Homo sapiens CCR4-NOT transcription complex subunit 10 (CNOT10) [Q9H9A5] (entries 1 to 226 of 453)

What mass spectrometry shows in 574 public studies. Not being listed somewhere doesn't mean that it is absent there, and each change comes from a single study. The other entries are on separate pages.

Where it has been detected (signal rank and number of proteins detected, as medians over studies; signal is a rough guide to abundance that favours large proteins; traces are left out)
- JJN-3 cells [rank 960 of 8400 (1 study)]
- LM2 cells [rank 1100 of 7400 (1 study)]
- NALM-6 cells [rank 1300 of 8100 (1 study)]
- NCI-H929 cells [rank 1600 of 8500 (1 study)]
- head and neck squamous cell carcinoma tumor [rank 1700 of 9200 (1 study)]
- blood platelets [rank 1200 of 4100 (1 study)]
- OCI-Ly1 cells [rank 1700 of 7900 (1 study)]
- TIG-3 cells [rank 1600 of 6700 (1 study)]
- NIH:OVCAR-3 cells [rank 1400 of 4900 (1 study)]
- OVSAHO cells [rank 1400 of 5000 (1 study)]
- melanoma cells [rank 1700 of 7400 (1 study)]
- KM12C cells [rank 1700 of 6800 (1 study)]
- VCaP cells [rank 1700 of 7100 (1 study)]
- testis [rank 1600 of 5700 (1 study)]
- IGROV1 cells [rank 1500 of 5200 (1 study)]
- KM12SM cells [rank 1700 of 6700 (1 study)]
- HPAC cells [rank 1600 of 6100 (1 study)]
- neural stem cells [rank 2000 of 8400 (2 studies)]
- MEL202 R625G-DEG cells [rank 2000 of 7900 (1 study)]
- KCNR cells [rank 2100 of 8700 (1 study)]
- SEM cells [rank 2000 of 8100 (1 study)]
- ES-2 cells [rank 1500 of 4800 (1 study)]
- KBM-7 cells [rank 1900 of 7500 (1 study)]
- NCI-H1568 cells [rank 1900 of 7200 (1 study)]
- GSC456 glioblastoma stem cells [rank 1900 of 7000 (1 study)]
- BLM cells [rank 2000 of 7700 (1 study)]
- ovarian clear cell carcinoma cells [rank 1800 of 6100 (1 study)]
- HCCLM3 cells [rank 1800 of 5800 (1 study)]
- Mast97 cells [rank 2200 of 8700 (1 study)]
- MAST109 cells [rank 2200 of 8700 (1 study)]
- MFM223 and MDA-MB-231 cells [rank 1900 of 6900 (1 study)]
- K029A cells [rank 1900 of 6600 (1 study)]
- cervical squamous cell carcinoma cells [rank 1900 of 6300 (1 study)]
- T2 cells [rank 1700 of 4700 (1 study)]
- iPSC-derived neural cells [rank 2200 of 8300 (1 study)]
- OPM-2 cells [rank 2200 of 8100 (1 study)]
- NCI-H660 cells [rank 2400 of 9500 (1 study)]
- iPSC-derived neuronal cells [rank 2100 of 7600 (1 study)]
- Merkel cell carcinoma xenograft tumor (Homo sapiens with Mus musculus) [rank 2600 of 11000 (1 study)]
- SK-MEL-147 cells [rank 2200 of 8000 (1 study)]
- OVCAR-8 cells [rank 2000 of 6300 (2 studies, 1800 to 2200)]
- giant cell tumor of bone cells [rank 2100 of 7000 (1 study)]
- cultured adipocytes [rank 2000 of 6000 (1 study)]
- LP-1 cells [rank 2300 of 8100 (1 study)]
- MCF7 and T47D cells [rank 2200 of 7400 (1 study)]
- CaOV3 cells [rank 1800 of 5000 (1 study)]
- OE33 cells [rank 1600 of 3700 (1 study)]
- SW1463 cells [rank 2400 of 8600 (1 study)]
- lymphoma cell lines [rank 2500 of 9100 (1 study)]
- fibroblasts (Homo sapiens with human cytomegalovirus) [rank 2100 of 6600 (1 study)]
- Flp-In T-REx 293 cells [rank 2400 of 8300 (1 study)]
- JHOC-5 cells [rank 2200 of 6900 (2 studies, 1700 to 2600)]
- LS180 cells [rank 2800 of 11000 (1 study)]
- SW1990 cells [rank 2200 of 7000 (1 study)]
- osteosarcoma cells [rank 2300 of 7100 (1 study)]
- cultured breast cell line [rank 2300 of 6900 (1 study)]
- KURAMOCHI cells [rank 1900 of 5100 (1 study)]
- embryoid bodies [rank 2400 of 7200 (1 study)]
- HFFF-TERT fibroblasts (Homo sapiens with human cytomegalovirus) [rank 2400 of 7300 (1 study)]
- interventricular septum [rank 2100 of 5400 (1 study)]
- NB1 cells [rank 2600 of 8300 (2 studies, 2100 to 3000)]
- fibroblasts (Homo sapiens with Human betaherpesvirus 5) [rank 2400 of 6900 (1 study)]
- NCI-H1975 cells [rank 2500 of 7900 (1 study)]
- T-ALL cells [rank 2500 of 7500 (1 study)]
- HaCaT cells (Homo sapiens with Human alphaherpesvirus 1) [rank 2200 of 5800 (1 study)]
- RC-K8 cells [rank 2600 of 7800 (1 study)]
- D283 Med cells [rank 2800 of 9600 (1 study)]
- SK-OV-3 cells [rank 2000 of 4900 (1 study)]
- embryonic stem cells [rank 2500 of 7200 (5 studies, 2200 to 3100)]
- neutrophils [rank 1600 of 2900 (1 study)]
- K562 cells [rank 2400 of 6900 (17 studies, middle half 2100 to 3100)]
- SaOS-2 cells [rank 2500 of 7000 (1 study)]
- A549-hACE2 cells (Homo sapiens with Severe acute respiratory syndrome coronavirus 2) [rank 2400 of 6700 (1 study)]
- A549-hACE2 cells [rank 2400 of 6700 (1 study)]
- Flp-In 293 cells [rank 2600 of 7700 (1 study)]
- AMO-1 cells [rank 2200 of 5300 (1 study)]
- HT-1080 cells [rank 2800 of 8500 (2 studies, 2200 to 3400)]
- iPS cells [rank 2500 of 7100 (2 studies, 2400 to 2700)]
- induced pluripotent stem cells [rank 2600 of 7700 (14 studies, middle half 2300 to 2900)]
- SNU-423 cells [rank 2400 of 6600 (1 study)]
- bone marrow mesenchymal stem cells [rank 2500 of 7100 (1 study)]
- TEX cells [rank 2500 of 6800 (1 study)]
- T-REx-293 cells [rank 2500 of 7100 (2 studies, 2200 to 2900)]
- pleura [rank 2300 of 5500 (1 study)]
- A549 cells (Homo sapiens with Simian adenovirus Y25 with Severe acute respiratory syndrome coronavirus 2) [rank 2500 of 6400 (1 study)]
- LM3 cells [rank 2200 of 5300 (1 study)]
- Calu-3 cells (Homo sapiens with Severe acute respiratory syndrome coronavirus 2) [rank 2700 of 7400 (4 studies, 2100 to 3900)]
- A2780 cells [rank 2700 of 7300 (3 studies, 1200 to 3000)]
- osteoblasts [rank 2600 of 7100 (1 study)]
- Ishikawa cells [rank 2600 of 6800 (1 study)]
- HFFF2 cells (Homo sapiens with Human betaherpesvirus 5) [rank 2600 of 6800 (1 study)]
- mesangial cells [rank 2600 of 6800 (1 study)]
- EA.hy926 cells [rank 2800 of 7900 (2 studies, 2500 to 3000)]
- CD34+ hematopoietic stem/progenitor cells [rank 2600 of 7000 (1 study)]
- Ewing sarcoma cells [rank 2700 of 7300 (1 study)]
- HaCaT cells [rank 2900 of 8400 (3 studies, 2200 to 4800)]
- MM.1S cells [rank 2500 of 6400 (6 studies, 2200 to 4500)]
- fibroblasts (Homo sapiens with Murine respirovirus) [rank 2700 of 7300 (1 study)]
- HT-29 cells [rank 2900 of 8300 (4 studies, 2300 to 4500)]
- T24 cells [rank 2800 of 7700 (2 studies)]
- ARPE-19 cells [rank 2900 of 8300 (1 study)]
- Kasumi-1 cells [rank 2300 of 5000 (2 studies, 1800 to 2700)]
- fibroblasts [rank 2700 of 7300 (3 studies, 2500 to 3500)]
- glioblastoma cells [rank 3000 of 8700 (2 studies, 2300 to 3700)]
- iPSC-derived astrocytes (Homo sapiens with JC polyomavirus) [rank 2800 of 7600 (1 study)]
- PSN1 cells [rank 3000 of 8900 (1 study)]
- Jurkat cells [rank 2600 of 6500 (13 studies, middle half 2100 to 2800)]
- granulosa cells [rank 2500 of 5700 (1 study)]
- SCaBER cells [rank 2400 of 5400 (1 study)]
- A549 cells [rank 2800 of 7300 (18 studies, middle half 2500 to 3600)]
- trophectoderm-like cells [rank 3000 of 8600 (1 study)]
- QH cells [rank 2000 of 3500 (1 study)]
- organotypic epidermis [rank 2700 of 6700 (1 study)]
- urothelial tumoroids [rank 2000 of 3800 (1 study)]
- iPSC-derived macrophages [rank 2800 of 7200 (2 studies, 2800 to 2900)]
- IMR-32 cells [rank 1900 of 3200 (1 study)]
- KM12 cells [rank 2500 of 5500 (2 studies, 2400 to 2500)]
- HAP1 cells [rank 2800 of 7100 (9 studies, middle half 2700 to 3700)]
- MOLM-13 cells [rank 2900 of 7600 (2 studies, 2500 to 3400)]
- HEL cells [rank 2500 of 5500 (1 study)]
- EOL-1 cells [rank 2600 of 5900 (1 study)]
- HEK293 cells [rank 2900 of 7100 (31 studies, middle half 2500 to 3700)]
- 1BR3-hTERT cells [rank 2900 of 7400 (1 study)]
- LNCaP AI cells [rank 2800 of 6700 (1 study)]
- induced neurons [rank 3000 of 7600 (3 studies, 2200 to 3100)]
- cortical organoids [rank 2400 of 4700 (2 studies, 2000 to 2700)]
- LS1034 cells [rank 3100 of 7900 (1 study)]
- OECM-1 cells [rank 2800 of 6700 (1 study)]
- HEL92.1.7 cells [rank 2600 of 5800 (1 study)]
- telencephalic organoids [rank 2700 of 5900 (1 study)]
- A549 cells (Homo sapiens with Severe acute respiratory syndrome coronavirus 2) [rank 2700 of 6000 (2 studies, 2200 to 3100)]
- iPSC-derived cardiomyocyte differentiation culture [rank 2300 of 4400 (1 study)]
- skin [rank 2500 of 5000 (2 studies, 2300 to 2700)]
- CHME3 cells [rank 2200 of 3800 (1 study)]
- PC-3 cells [rank 2900 of 6600 (8 studies, middle half 2700 to 3400)]
- RKO cells [rank 2900 of 7000 (5 studies, 1300 to 4000)]
- MV4-11 cells [rank 3000 of 7000 (4 studies, 2500 to 3400)]
- SK-MEL-239 cells [rank 2400 of 4700 (1 study)]
- HCT116 cells [rank 2900 of 6500 (20 studies, middle half 2400 to 3100)]
- Hep3B2.1-7 cells [rank 2900 of 6600 (1 study)]
- hESC-derived organoids [rank 3000 of 7200 (1 study)]
- HFFF2 cells [rank 2900 of 6700 (1 study)]
- H441 cells [rank 3200 of 7700 (2 studies, 2600 to 3700)]
- HL-60 cells [rank 2700 of 5800 (2 studies, 2700 to 2800)]
- SW480 cells [rank 3100 of 7400 (6 studies, 1600 to 4000)]
- H460 cells [rank 2900 of 6500 (1 study)]
- H9 embryonic stem cells [rank 2400 of 4600 (1 study)]
- MRC-5 cells [rank 2800 of 5900 (1 study)]
- SW620 cells [rank 3000 of 6800 (3 studies, 1600 to 3900)]
- Panc 10.05 cells [rank 2700 of 5500 (1 study)]
- iPSC-derived cardiac cells [rank 3000 of 6800 (1 study)]
- SH-SY5Y cells [rank 3200 of 7500 (11 studies, middle half 2800 to 3900)]
- HEK293T cells [rank 2900 of 6300 (29 studies, middle half 2500 to 3400)]
- THP-1 cells [rank 2900 of 6100 (10 studies, middle half 2500 to 3200)]
- umbilical vein endothelial cells [rank 3000 of 6500 (1 study)]
- UM-UC-3 cells [rank 2700 of 5200 (1 study)]
- SiHa cells (Homo sapiens with Human papillomavirus type 16) [rank 2300 of 3900 (1 study)]
- stem cell-derived cerebral organoids [rank 2800 of 5600 (1 study)]
- EBC-1 cells [rank 3100 of 7100 (1 study)]
- Ramos cells [rank 2800 of 5500 (4 studies, 2400 to 3000)]
- colon organoids [rank 3200 of 7500 (1 study)]
- SK-MEL-2 cells [rank 3000 of 6600 (1 study)]
- A431 cells [rank 3300 of 8000 (2 studies, 2400 to 4200)]
- MRC-5 cells (Homo sapiens with Simian adenovirus Y25 with Severe acute respiratory syndrome coronavirus 2) [rank 2900 of 5900 (1 study)]
- GP2d cells [rank 2900 of 6200 (1 study)]
- ME-1 cells [rank 2800 of 5800 (1 study)]
- MDA-MB-468 cells [rank 3100 of 6700 (3 studies, 2800 to 3400)]
- LX-2 cells [rank 3200 of 7300 (2 studies, 3000 to 3500)]
- iPSC-derived cardiomyocytes [rank 3000 of 6200 (5 studies, 1300 to 4500)]
- DAOY cells [rank 3200 of 7000 (1 study)]
- A673 cells [rank 2900 of 5900 (2 studies, 2700 to 3200)]
- MCF10A cells [rank 3200 of 7200 (5 studies, 3000 to 4200)]
- LS174T cells [rank 2900 of 6000 (1 study)]
- sperm [rank 3100 of 6800 (2 studies, 3100 to 3200)]
- U2OS cells [rank 3200 of 7000 (10 studies, middle half 3000 to 4100)]
- iPSC-derived microglia [rank 3100 of 6700 (2 studies, 2700 to 3500)]
- MKL-1 cells (Homo sapiens with Merkel cell polyomavirus) [rank 2400 of 3900 (1 study)]
- foreskin fibroblasts [rank 3200 of 7200 (1 study)]
- PNT1A cells [rank 2800 of 5300 (1 study)]
- SET-2 cells [rank 2900 of 5900 (1 study)]
- cancer cell lines [rank 3200 of 6900 (2 studies, 3000 to 3400)]
- neural progenitor cells [rank 3300 of 7300 (3 studies, 2500 to 3300)]
- HFF-1 cells [rank 3200 of 7200 (2 studies, 3000 to 3500)]
- glioma stem cells [rank 3200 of 7000 (3 studies, 2100 to 3300)]
- AGS cells [rank 3100 of 6400 (2 studies, 2800 to 3300)]
- dermal fibroblasts [rank 2900 of 5700 (4 studies, 2500 to 3900)]
- Calu-3 cells [rank 3300 of 7400 (2 studies, 2700 to 4000)]
- KG-1 cells [rank 3000 of 6000 (1 study)]
- HFFF-TERT fibroblasts (Homo sapiens with Human betaherpesvirus 5) [rank 3200 of 7000 (2 studies, 2400 to 4100)]
- iPSC-derived astrocytes [rank 3200 of 6800 (3 studies, 2500 to 4500)]
- HMy2.C1R cells [rank 3400 of 7700 (1 study)]
- RS4;11 cells [rank 3000 of 5800 (1 study)]
- SNU-C5 cells (Homo sapiens with Escherichia coli) [rank 3700 of 9100 (1 study)]
- cultured cancer cells [rank 3600 of 8300 (1 study)]
- OCI-AML3 cells [rank 3000 of 6000 (1 study)]
- NCI-H2030 cells [rank 3100 of 6200 (1 study)]
- lentoid bodies [rank 3700 of 8700 (1 study)]
- A-498 cells [rank 3400 of 7400 (1 study)]
- Huh7 cells (Homo sapiens with Severe acute respiratory syndrome coronavirus 2) [rank 3400 of 7600 (1 study)]
- cerebral organoids [rank 3400 of 7500 (3 studies, 2600 to 3600)]
- H1299 cells [rank 3400 of 7500 (2 studies, 3300 to 3500)]
- 293T cells [rank 3400 of 7600 (1 study)]
- SNU-C5 cells [rank 3500 of 8000 (1 study)]
- 293T cells (Homo sapiens with Severe acute respiratory syndrome coronavirus 2) [rank 3400 of 7600 (1 study)]
- UT-7 cells [rank 3000 of 5900 (1 study)]
- HFFF-TERT fibroblasts [rank 3300 of 6900 (2 studies, 2700 to 3800)]
- HUVEC [rank 3400 of 7500 (4 studies, 3100 to 3700)]
- DLD-1 cells [rank 3700 of 8900 (3 studies, 2600 to 4500)]
- CD8+ CAR-T cells [rank 3200 of 6400 (1 study)]
- brain endothelial cells [rank 3600 of 8500 (1 study)]
- pancreatic cancer cells [rank 3300 of 7000 (2 studies, 3200 to 3400)]
- SW480 and SW620 cells [rank 2400 of 3700 (1 study)]
- medulloblastoma [rank 3500 of 7700 (2 studies, 3100 to 3900)]
- NB4 cells [rank 3100 of 6000 (1 study)]
- Huh1 cells [rank 3000 of 5900 (2 studies, 2100 to 4000)]
- Huh7 cells (Homo sapiens with MERS coronavirus) [rank 3300 of 6900 (1 study)]
- A549 cells (Homo sapiens with Human adenovirus C serotype 5) [rank 3000 of 5600 (1 study)]
- blood neutrophils [rank 2800 of 5000 (1 study)]
- mesenchymal stem cells [rank 3400 of 7200 (2 studies, 2800 to 4000)]
- BT-20 cells [rank 3600 of 8100 (1 study)]
- dermal microvascular endothelial cells [rank 3300 of 6700 (2 studies, 2600 to 3900)]
- retinal pigment epithelium [rank 3400 of 7100 (1 study)]
- A549 cells (Homo sapiens with Influenza A virus) [rank 3700 of 8600 (3 studies, 2900 to 3700)]
- cancer-associated fibroblasts [rank 3300 of 6700 (2 studies, 2800 to 3800)]
- MIA PaCa-2 cells [rank 3300 of 6900 (4 studies, 2000 to 3700)]
- Caco-2 cells [rank 3100 of 6000 (4 studies, 370 to 3900)]